Title: Os05g0112800 (Os05g0112800 protein), Oryza sativa

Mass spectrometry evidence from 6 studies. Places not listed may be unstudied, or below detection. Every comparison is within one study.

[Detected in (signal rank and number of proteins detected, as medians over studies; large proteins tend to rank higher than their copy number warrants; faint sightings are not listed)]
- leaf  #2000 of 7700 (4 studies, 800 to 3000)
- seedling  #2000 of 4200 (1 study)

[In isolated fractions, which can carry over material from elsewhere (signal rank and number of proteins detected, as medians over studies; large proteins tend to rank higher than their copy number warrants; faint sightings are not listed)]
- shoot, extracellular vesicles (Oryza sativa with Rhizoctonia solani)  #190 of 3300 (1 study)

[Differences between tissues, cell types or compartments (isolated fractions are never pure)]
- seed vs leaf, in Oryza sativa: 2.1× lower (n=3)